MMP19 (Matrix metallopeptidase 19), Equus caballus

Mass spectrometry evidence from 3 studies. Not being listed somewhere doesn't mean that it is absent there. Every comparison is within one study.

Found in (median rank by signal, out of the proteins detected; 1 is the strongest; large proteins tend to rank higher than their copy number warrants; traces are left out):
synovial fluid [rank 280 of 670 (1 study)]
deep digital flexor tendon [rank 2000 of 3900 (1 study)]
superficial digital flexor tendon [rank 2500 of 4600 (1 study)]

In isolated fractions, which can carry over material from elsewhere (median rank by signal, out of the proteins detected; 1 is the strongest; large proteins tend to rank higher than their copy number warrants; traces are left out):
blood plasma, depleted of abundant proteins [rank 120 of 930 (1 study)]

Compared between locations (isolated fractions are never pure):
Equus caballus | deep digital flexor tendon vs common digital extensor tendon | 2.5× higher (n=19)
Equus caballus | superficial digital flexor tendon vs common digital extensor tendon | 2.6× higher (n=19)